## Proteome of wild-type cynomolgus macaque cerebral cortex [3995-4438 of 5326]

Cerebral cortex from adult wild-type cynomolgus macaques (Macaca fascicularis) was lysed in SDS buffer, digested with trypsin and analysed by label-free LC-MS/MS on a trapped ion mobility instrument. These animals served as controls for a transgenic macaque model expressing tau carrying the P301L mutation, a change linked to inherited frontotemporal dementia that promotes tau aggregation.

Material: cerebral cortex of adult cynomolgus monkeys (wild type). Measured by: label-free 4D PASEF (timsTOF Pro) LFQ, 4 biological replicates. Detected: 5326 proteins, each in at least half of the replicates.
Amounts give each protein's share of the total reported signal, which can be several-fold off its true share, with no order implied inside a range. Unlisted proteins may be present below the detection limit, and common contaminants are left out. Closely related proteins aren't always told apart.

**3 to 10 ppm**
A0A2K5TTH0 (PNPLA domain-containing protein); A0A2K5TYM7 (Testis cDNA, clone: QtsA-14974, similar to human tetratricopeptide repeat domain 8 (TTC8), transcriptvariant 1); A0A2K5VIQ7 (Macaca fascicularis brain cDNA clone: QtrA-17351, similar to human BCL2-associated athanogene 2 (BAG2), mRNA, RefSeq: NM_004282.2); A0A2K5W1Q2 (ubiquitinyl hydrolase 1); A0A2K5W270 (protein-tyrosine-phosphatase); A0A2K5W2Y5 (Rootletin); A0A2K5W452 (Testis cDNA clone: QtsA-12856, similar to human Ras-GTPase-activating protein SH3-domain-binding protein(G3BP), transcript variant 1); A0A2K5W9I6 (Macaca fascicularis brain cDNA clone: QtrA-16365, similar to human protocadherin beta 4 (PCDHB4), mRNA, RefSeq: NM_018938.2); A0A2K5WII5 (Macaca fascicularis brain cDNA clone: QflA-21134, similar to human poly(rC) binding protein 3 (PCBP3), mRNA, RefSeq: NM_020528.1); A0A2K5WKJ1 (adenylate cyclase); A0A2K5WKL2 (Protein shisa-9); A0A7N9CB08 (Macaca fascicularis brain cDNA clone: QflA-23085, similar to human cisplatin resistance-associated overexpressed protein(LUC7A), mRNA, RefSeq: NM_016424.2).
A0A7N9CMZ0 (Overexpressed in colon carcinoma 1 protein); A0A7N9CSI2 (Testis cDNA, clone: QtsA-17002, similar to human non-metastatic cells 7, protein expressed in(nucleoside-diphosphate kinase) (NME7), transcriptvariant 1); A0A7N9IA10 (Sulfatase-modifying factor enzyme domain-containing protein); A0A7N9ID55 (Uncharacterized protein); A0A8J8YDL6 (Heat shock protein beta-6); A0A8J8YQD5 (Brain cDNA, clone: QnpA-15417, similar to human splicing factor, arginine/serine-rich 7, 35kDa (SFRS7),mRNA, RefSeq: NM_006276.36); AAMP (Angio associated migratory cell protein); ABCB7 (ATP binding cassette subfamily B member 7); ABCD2 (ATP binding cassette subfamily D member 2); ACBD6 (Acyl-CoA binding domain containing 6); ACOX3 (Acyl-coenzyme A oxidase); ADARB1 (Adenosine deaminase RNA specific B1).
ADCK1 (AarF domain containing kinase 1); ADCYAP1R1 (ADCYAP receptor type I); ADNP (Activity dependent neuroprotector homeobox); AFG1L (AFG1 like ATPase); AGO1 (Argonaute RISC component 1); AKAP8L (A-kinase anchoring protein 8 like); AKR1C8 (Aldo-keto reductase family 1 member C8); AMN1 (Antagonist of mitotic exit network 1 homolog); AMPD3 (AMP deaminase); AMT (Aminomethyltransferase); ANKH (ANKH inorganic pyrophosphate transport regulator); ANKIB1 (RBR-type E3 ubiquitin transferase).
ANP32E (Acidic leucine-rich nuclear phosphoprotein 32 family member); ARAP1 (ArfGAP with RhoGAP domain, ankyrin repeat and PH domain 1); ARHGEF10 (Rho guanine nucleotide exchange factor 10); ARSA (Arylsulfatase A); ARVCF (ARVCF delta catenin family member); AS3MT (Arsenite methyltransferase); ASNS (Asparagine synthetase [glutamine-hydrolyzing]); ATP11A (Phospholipid-transporting ATPase); B2M (Beta-2-microglobulin); BABAM2 (BRISC and BRCA1-A complex member 2); BAG4 (BAG cochaperone 4); BCKDK (Protein-serine/threonine kinase).
BEGAIN (Brain enriched guanylate kinase associated); BNIP3L (BCL2 interacting protein 3 like); BSDC1 (BSD domain containing 1); C1orf50 (Chromosome 1 open reading frame 50); CAMK2G (calcium/calmodulin-dependent protein kinase); CAV2 (Caveolin); CCDC28A (Coiled-coil domain containing 28A); CELF4 (CUGBP Elav-like family member 4); CIRBP (Cold-inducible RNA-binding protein); CLCN3 (Chloride channel protein); CLCN4 (Chloride channel protein); CLIP4 (CAP-Gly domain containing linker protein family member 4).
CMIP (C-Maf inducing protein); CNTN3 (Contactin 3); CNTN4 (Contactin 4); COG2 (Conserved oligomeric Golgi complex subunit 2); COMMD2 (COMM domain containing 2); COMMD3 (COMM domain-containing protein 3); CORO2A (Coronin); CSNK1G1 (Casein kinase I isoform gamma-1); CSRP2 (Cysteine and glycine rich protein 2); CYBRD1 (Cytochrome b reductase 1); CYP27A1 (Cytochrome P450 family 27 subfamily A member 1); CYP46A1 (Cytochrome P450 family 46 subfamily A member 1).
CYP4X1 (Cytochrome P450 family 4 subfamily X member 1); DCTN5 (Dynactin subunit 5); DCUN1D3 (DCN1-like protein); DDX3Y (RNA helicase); DENND10 (DENN domain containing 10); DENND5B (DENN domain containing 5B); DERA (deoxyribose-phosphate aldolase); DGLUCY (D-glutamate cyclase); DHDH (Trans-1,2-dihydrobenzene-1,2-diol dehydrogenase); DHTKD1 (Dehydrogenase E1 and transketolase domain containing 1); DNAAF10 (Dynein axonemal assembly factor 10); DUT (Deoxyuridine 5-triphosphate nucleotidohydrolase).
DYRK1A (dual-specificity kinase); EEF1AKMT1 (EEF1A lysine methyltransferase 1); EGM_00057 (N-acetyltransferase domain-containing protein); EGM_00115 (Arf-GAP with coiled-coil, ANK repeat and PH domain-containing protein); EGM_00691 (Oxysterol-binding protein); EGM_01147 (FAD synthase); EGM_01363 (BRO1 domain-containing protein BROX); EGM_01696 (Methyltransferase type 11 domain-containing protein); EGM_01875 (Potassium voltage-gated channel subfamily Q member 2); EGM_02134 (RNA-binding motif protein 12); EGM_02279 (Mahogany-like protein); EGM_02434 (Clathrin heavy chain linker core motif domain-containing protein).
EGM_02440 (Claudin); EGM_02683 (phospholipase A2); EGM_02842 (Lipase maturation factor); EGM_03120 (Tyrosine--tRNA ligase); EGM_03747 (Anaphase-promoting complex subunit 7); EGM_03832 (EF-hand domain-containing protein); EGM_03909 (Peptidase metallopeptidase domain-containing protein); EGM_04045 (E3 ubiquitin-protein ligase); EGM_04192 (SPATS2-like protein); EGM_04373 (Neuronal tyrosine-phosphorylated phosphoinositide-3-kinase adapter 2); EGM_04400 (LisH domain-containing protein ARMC9); EGM_04468 (Histone deacetylase).
EGM_04711 (UBC core domain-containing protein); EGM_04917 (Histone-lysine N-trimethyltransferase SMYD5); EGM_04929 (Deoxynucleoside kinase domain-containing protein); EGM_04943 (Large ribosomal subunit protein mL53); EGM_05076 (CNH domain-containing protein); EGM_05362 (DDHD domain-containing protein); EGM_05379 (Superoxide dismutase copper chaperone); EGM_05394 (Ras interaction/interference protein 1); EGM_05459 (Autophagy-related protein 2 homolog A); EGM_05501 (Galactosylgalactosylxylosylprotein 3-beta-glucuronosyltransferase); EGM_05588 (Serpin domain-containing protein); EGM_05780 (Small VCP/p97-interacting protein).
EGM_05871 (Transmembrane protein 9B); EGM_05909 (Large ribosomal subunit protein bL17m); EGM_06009 (DH domain-containing protein); EGM_06068 (Teneurin transmembrane protein 4); EGM_06331 (SH3 domain-containing protein); EGM_06477 (UDP-N-acetylhexosamine pyrophosphorylase-like protein 1); EGM_06689 (Laminin EGF-like domain-containing protein); EGM_06791 (Large ribosomal subunit protein mL50); EGM_06796 (Tomoregulin-1); EGM_07082 (Zinc finger A20 domain-containing protein 2); EGM_07136 (Cathepsin L1); EGM_07226 (Large neutral amino acids transporter small subunit 4).
EGM_07852 (Protein C35); EGM_07974 (Protein MPP3); EGM_08032 (Cell division cycle protein 27 homolog); EGM_08134 (BTB domain-containing protein); EGM_08145 (N-acetyltransferase domain-containing protein); EGM_08162 (Nuclear pore complex protein Nup85); EGM_08184 (39S ribosomal protein L38, mitochondrial); EGM_08226 (CDP-diacylglycerol--glycerol-3-phosphate 3-phosphatidyltransferase); EGM_08356 (Translation initiation factor IF-3, mitochondrial); EGM_08652 (Ras GTPase-activating protein 3); EGM_08716 (Elastin microfibril interface-located protein 2); EGM_08745 (Interactor with CDK3 1).
EGM_09010 (non-specific serine/threonine protein kinase); EGM_09131 (Scaffold attachment factor B2); EGM_09234 (Shiftless antiviral inhibitor of ribosomal frameshifting protein); EGM_09277 (Phosphatidic acid phosphatase type 2/haloperoxidase domain-containing protein); EGM_09934 (Protein kinase domain-containing protein); EGM_10011 (Ig-like domain-containing protein); EGM_10740 (SNF related kinase); EGM_11056 (phosphatidylinositol-4,5-bisphosphate 3-kinase); EGM_11327 (Jupiter microtubule associated homolog 2); EGM_11333 (LRRNT domain-containing protein); EGM_11939 (L-fucose kinase); EGM_12376 (Myosin tail domain-containing protein).
EGM_12410 (ACL6B protein); EGM_12587 (E3 ubiquitin-protein ligase RNF25); EGM_12731 (Thrombospondin type-1 domain-containing protein 7A); EGM_13114 (UBA domain-containing protein); EGM_13189 (Coagulation factor XIII A chain); EGM_13447 (EF-hand domain-containing protein); EGM_13505 (Man1/Src1 C-terminal domain-containing protein); EGM_13534 (mitogen-activated protein kinase); EGM_13548 (SCP domain-containing protein); EGM_13621 (Ribosomal protein L2 C-terminal domain-containing protein); EGM_13708 (Muscular LMNA interacting protein); EGM_13928 (Uncharacterized protein).
EGM_14214 (Janus kinase and microtubule-interacting protein C-terminal domain-containing protein); EGM_14543 (G protein-regulated inducer of neurite outgrowth 3); EGM_14596 (Uncharacterized protein); EGM_14898 (Lysophosphatidylcholine acyltransferase 1); EGM_15009 (Complement component C6); EGM_15244 (Rho-related BTB domain-containing protein 3); EGM_15449 (PH and SEC7 domain-containing protein 2); EGM_15772 (Non-imprinted in Prader-Willi/Angelman syndrome region protein 1); EGM_15927 (FERM domain-containing protein 5); EGM_16095 (La ribonucleoprotein domain family member 6); EGM_16135 (Ubiquitin-like protein SB132); EGM_16143 (Complexin III).
EGM_16145 (Secretory carrier-associated membrane protein); EGM_16294 (Protein unc-45-like protein A); EGM_16571 (Pinin); EGM_16578 (Ig-like domain-containing protein); EGM_16603 (Nuclear export mediator factor NEMF); EGM_16612 (non-specific serine/threonine protein kinase); EGM_16832 (I2BPL factor); EGM_17102 (Protein N33); EGM_17214 (Store-operated calcium entry-associated regulatory factor); EGM_17325 (XK-related protein); EGM_17409 (Double-stranded RNA-binding protein Staufen homolog 2); EGM_17426 (28S ribosomal protein S28, mitochondrial).
EGM_17442 (RRM domain-containing protein); EGM_17586 (SMB domain-containing protein); EGM_17648 (Sam68-like mammalian protein 2); EGM_17700 (Transformation-related gene 16 protein); EGM_18061 (USP domain-containing protein); EGM_18096 (Leucine-rich repeat-containing protein 20); EGM_18262 (Metal transporter); EGM_18485 (Protein very KIND); EGM_18811 (Protein FAM120C); EGM_19353 (Protein FAM50A); EGM_19364 (H/ACA ribonucleoprotein complex subunit DKC1); EGM_19369 (Mature T-cell proliferation 1 neighbor protein).
EGM_19375 (Trimethyllysine dioxygenase, mitochondrial); EGM_19496 (SOCS box domain-containing protein); EGM_19867 (ER membrane protein complex subunit 3); EGM_20170 (Protein 4.1); EGM_20247 (Cat eye syndrome critical region protein 5); EGM_20394 (Neuronal tyrosine-phosphorylated phosphoinositide-3-kinase adapter 1); EGM_20556 (BLOC-1-related complex subunit 7); EIF5A2 (Eukaryotic translation initiation factor 5A2); ELAVL2 (ELAV-like protein); EMC2 (ER membrane protein complex subunit 2); ENPP4 (Ectonucleotide pyrophosphatase/phosphodiesterase 4); EPB41L4B (Erythrocyte membrane protein band 4.1 like 4B).
ERGIC2 (Endoplasmic reticulum-Golgi intermediate compartment protein 2); EXD2 (Exonuclease 3-5 domain containing 2); FAM172A (Family with sequence similarity 172 member A); FAM234B (Family with sequence similarity 234 member B); FBXL20 (F-box and leucine-rich repeat protein 20); FBXW11 (F-box and WD repeat domain containing 11); FGL2 (Fibrinogen like 2); FHIP2A (FHF complex subunit HOOK interacting protein 2A); FMN1 (Formin 1); FMNL1 (Formin like 1); FUCA1 (Tissue alpha-L-fucosidase); G7PB73 (Inositol hexakisphosphate and diphosphoinositol-pentakisphosphate kinase).
G7PKB1 (Eukaryotic translation initiation factor 4E type 2); G7PSW1 (Globin family profile domain-containing protein); G7PUA3 (Large ribosomal subunit protein bL27m); G7PYH2 (Ig-like domain-containing protein); GAREM1 (GRB2 associated regulator of MAPK1 subtype 1); GBA1 (Glucosylceramidase); GGA1 (Golgi associated, gamma adaptin ear containing, ARF binding protein 1); GGPS1 (Geranylgeranyl diphosphate synthase 1); GIT2 (GIT ArfGAP 2); GNPDA2 (Glucosamine-6-phosphate isomerase); GOLGA2 (Golgin A2); GOLGA4 (Golgin A4).
GPT2 (alanine transaminase); GRAMD1B (GRAM domain containing 1B); GRM1 (Glutamate receptor, metabotropic 1); HAAO (3-hydroxyanthranilate 3,4-dioxygenase); HACL1 (2-hydroxyacyl-CoA lyase 1); HCN4 (Hyperpolarization activated cyclic nucleotide gated potassium channel 4); HDAC2 (Histone deacetylase 2); HDDC3 (HD domain containing 3); HECTD3 (HECT domain E3 ubiquitin protein ligase 3); HECW1 (HECT-type E3 ubiquitin transferase); HEXIM1 (HEXIM P-TEFb complex subunit 1); HMG20A (High mobility group 20A).
HOPX (Homeodomain-only protein); I7GH67 (Macaca fascicularis brain cDNA clone: QmoA-10878, similar to human neurofilament, light polypeptide 68kDa (NEFL), mRNA, RefSeq: NM_006158.1); ICA1 (Islet cell autoantigen 1); IFIT1 (Antiviral innate immune response effector IFIT1); IGKC (Immunoglobulin kappa constant); IGSF9B (Immunoglobulin superfamily member 9B); ILDR2 (Immunoglobulin like domain containing receptor 2); ISCA2 (Iron-sulfur cluster assembly 2); ITGA7 (Integrin subunit alpha 7); ITPK1 (Inositol-tetrakisphosphate 1-kinase); JUP (Junction plakoglobin); KBTBD3 (Kelch repeat and BTB domain containing 3).
KBTBD6 (Kelch repeat and BTB domain containing 6); KCNK1 (Potassium channel subfamily K member); KDELR1 (ER lumen protein-retaining receptor); KIF3C (Kinesin-like protein); KLHDC4 (Kelch domain containing 4); LACTB2 (Endoribonuclease LACTB2); LAMA2 (Laminin subunit alpha 2); LAMA3 (Laminin subunit alpha 3); LDAH (Lipid droplet-associated hydrolase); LGALS8 (Galectin); LRFN2 (Leucine-rich repeat and fibronectin type-III domain-containing protein 2); LRRC40 (Leucine-rich repeat-containing protein 40).
LRRC75A (Leucine rich repeat containing 75A); LRRC8D (Leucine rich repeat containing 8 VRAC subunit D); LRRTM1 (Leucine rich repeat transmembrane neuronal 1); LSM14B (LSM family member 14B); LTN1 (E3 ubiquitin-protein ligase listerin); Mafa-B (B protein); MAN2B1 (Lysosomal alpha-mannosidase); MAP7 (Microtubule associated protein 7); MAPK12 (mitogen-activated protein kinase); MAPK9 (Stress-activated protein kinase JNK); METAP1 (Methionine aminopeptidase); MFN1 (Mitofusin 1).
MIA3 (MIA SH3 domain ER export factor 3); MIOS (Meiosis regulator for oocyte development); MMAA (Metabolism of cobalamin associated A); MNDA (Myeloid cell nuclear differentiation antigen); MROH7 (Maestro heat like repeat family member 7); MRPL22 (Large ribosomal subunit protein uL22m); MRPL49 (Large ribosomal subunit protein mL49); MRPS11 (Small ribosomal subunit protein uS11m); MRPS21 (Mitochondrial ribosomal protein S21); MRPS33 (Small ribosomal subunit protein mS33); MTA3 (Metastasis associated 1 family member 3); MTIF2 (Mitochondrial translational initiation factor 2).
MTPAP (Testis cDNA clone: QtsA-14436, similar to human PAP associated domain containing 1 (PAPD1)); MYO1E (Myosin IE); MYO9A (Myosin IXA); MYRIP (Myosin VIIA and Rab interacting protein); NAAA (ceramidase); NAT14 (Probable N-acetyltransferase 14); NCK1 (NCK adaptor protein 1); NEK7 (NIMA related kinase 7); NEU4 (exo-alpha-sialidase); NF2 (NF2, moesin-ezrin-radixin like (MERLIN) tumor suppressor); NFIA (Nuclear factor 1); NPC1 (NPC intracellular cholesterol transporter 1).
NT5C3A (5-nucleotidase); NTPCR (Nucleoside-triphosphatase, cancer-related); NUBP2 (NUBP iron-sulfur cluster assembly factor 2, cytosolic); NUCB2 (Nucleobindin 2); NUP107 (Nuclear pore complex protein); ODR4 (Protein odr-4 homolog); OGN (Osteoglycin); OSCP1 (Organic solute carrier partner 1); P2RY12 (P2Y purinoceptor 12); PALD1 (Phosphatase domain containing paladin 1); PARP3 (Poly [ADP-ribose] polymerase); PARS2 (proline--tRNA ligase).
PCDH17 (Protocadherin 17); PDE6D (Retinal rod rhodopsin-sensitive cGMP 3,5-cyclic phosphodiesterase subunit delta); PDE8A (Phosphodiesterase); PDLIM3 (PDZ and LIM domain 3); PDS5B (PDS5 cohesin associated factor B); PGBD5 (PiggyBac transposable element derived 5); PHKA2 (Phosphorylase b kinase regulatory subunit); PISD (Phosphatidylserine decarboxylase proenzyme, mitochondrial); PLD2 (Phospholipase); PLEKHA2 (Pleckstrin homology domain containing A2); PLGRKT (Plasminogen receptor with a C-terminal lysine); PLRG1 (Pleiotropic regulator 1).
PNMA2 (Paraneoplastic antigen Ma2 homolog); PODN (Podocan); PODXL2 (Podocalyxin like 2); POFUT1 (GDP-fucose protein O-fucosyltransferase 1); POMK (Protein O-mannose kinase); PPAT (Amidophosphoribosyltransferase); PPEF1 (Serine/threonine-protein phosphatase); PPM1L (Protein phosphatase, Mg2+/Mn2+ dependent 1L); PPP1R13B (Protein phosphatase 1 regulatory subunit 13B); PRKAA2 (5-AMP-activated protein kinase catalytic subunit alpha-2); PRPF3 (U4/U6 small nuclear ribonucleoprotein Prp3); PRRC2B (Proline rich coiled-coil 2B).
PRRC2C (Proline rich coiled-coil 2C); PSMG3 (Proteasome assembly chaperone 3); PTP4A1 (Protein tyrosine phosphatase type IVA 1); PUM1 (Pumilio RNA binding family member 1); PUM2 (Pumilio RNA binding family member 2); Q4R4M0 (Cytochrome b-c1 complex subunit 7); Q4R5M1 (Serotransferrin); RAB11FIP2 (RAB11 family interacting protein 2); RAB30 (RAB30, member RAS oncogene family); RAB3D (Ras-related protein Rab-3); RAB9A (Macaca fascicularis brain cDNA clone: QflA-18365, similar to human RAB9A, member RAS oncogene family (RAB9A), mRNA, RefSeq: NM_004251.3); RASAL1 (RAS protein activator like 1).
RBBP7 (Histone-binding protein RBBP7); RBM26 (RNA binding motif protein 26); RBM4 (RNA-binding protein 4); RHPN2 (Rhophilin Rho GTPase binding protein 2); RICTOR (RPTOR independent companion of MTOR complex 2); RIPOR1 (RHO family interacting cell polarization regulator 1); RNF114 (E3 ubiquitin-protein ligase RNF114); RNF126 (RING-type E3 ubiquitin transferase); RNF141 (RING finger protein 141); RNF157 (E3 ubiquitin-protein ligase); RNF31 (RBR-type E3 ubiquitin transferase); RPAP3 (RNA polymerase II associated protein 3).
RPRD1A (Regulation of nuclear pre-mRNA domain-containing protein); RPS6KB1 (Ribosomal protein S6 kinase); RTN4R (Reticulon-4 receptor); SAMD4B (Sterile alpha motif domain containing 4B); SAT2 (Spermidine/spermine N1-acetyltransferase family member 2); SCFD2 (Sec1 family domain containing 2); SCIN (Scinderin); SDF2L1 (Stromal cell derived factor 2 like 1); SDK2 (Sidekick cell adhesion molecule 2); SEC24B (SEC24 homolog B, COPII coat complex component); SERPINF1 (Serpin family F member 1); SESTD1 (SEC14 and spectrin domain containing 1).
SLC22A23 (Solute carrier family 22 member 23); SLC25A20 (Mitochondrial carnitine/acylcarnitine carrier protein); SLC41A3 (Solute carrier family 41 member); SLC4A3 (Anion exchange protein); SLC6A2 (Transporter); SNF8 (Vacuolar-sorting protein SNF8); SPCS3 (Signal peptidase complex subunit 3); SPHK2 (Sphingosine kinase 2); SPON1 (Spondin-1); SSRP1 (FACT complex subunit SSRP1); STAT5A (Signal transducer and activator of transcription); STT3A (dolichyl-diphosphooligosaccharide--protein glycotransferase).
STX2 (Syntaxin 2); STX5 (Syntaxin 5); STX8 (Syntaxin 8); SUN2 (Sad1 and UNC84 domain containing 2); TAB3 (TGF-beta activated kinase 1 (MAP3K7) binding protein 3); TAOK3 (TAO kinase 3); TAP1 (ABC-type antigen peptide transporter); TARS2 (threonine--tRNA ligase); TATDN1 (TatD DNase domain containing 1); TATDN3 (TatD DNase domain containing 3); TBC1D22A (TBC1 domain family member 22A); TBC1D4 (TBC1 domain family member 4).
TBC1D7 (TBC1 domain family member 7); TCEAL1 (Macaca fascicularis brain cDNA clone: QtrA-15923, similar to human transcription elongation factor A (SII)-like 1 (TCEAL1), mRNA, RefSeq: NM_004780.1); TCEAL4 (Transcription elongation factor A like 4); TDRKH (Tudor and KH domain containing); TFB1M (Dimethyladenosine transferase 1, mitochondrial); TH (Tyrosine 3-monooxygenase); TIMM23 (Mitochondrial import inner membrane translocase subunit TIM23); TMPPE (Transmembrane protein with metallophosphoesterase domain); TMX2 (Thioredoxin-related transmembrane protein 2); TNS3 (Tensin 3); TPRKB (TP53RK binding protein); TRAF6 (TNF receptor-associated factor).
TRAPPC14 (Trafficking protein particle complex subunit 14); TTC9 (Tetratricopeptide repeat domain 9); TUB (Tubby-like protein); UBE2H (Ubiquitin conjugating enzyme E2 H); UBL3 (Ubiquitin like 3); UFSP2 (Testis cDNA, clone: QtsA-20261, similar to human hypothetical protein FLJ11200 (FLJ11200)); UMPS (Uridine 5-monophosphate synthase); UROS (uroporphyrinogen-III synthase); USP10 (Ubiquitin carboxyl-terminal hydrolase 10); USP25 (Ubiquitin carboxyl-terminal hydrolase); USP31 (Ubiquitin specific peptidase 31); VEZT (Vezatin).
VIRMA (Vir like m6A methyltransferase associated); VPS39 (VPS39 subunit of HOPS complex); VPS9D1 (VPS9 domain containing 1); VTI1A (Vesicle transport through interaction with t-SNAREs 1A); WDR17 (WD repeat domain 17); WDR20 (WD repeat domain 20); WDR82 (WD repeat domain 82); WRNIP1 (WRN helicase interacting protein 1); WWOX (WW domain-containing oxidoreductase); WWP1 (HECT-type E3 ubiquitin transferase); YTHDC1 (YTH domain-containing family protein); ZNF713 (Zinc finger protein 713).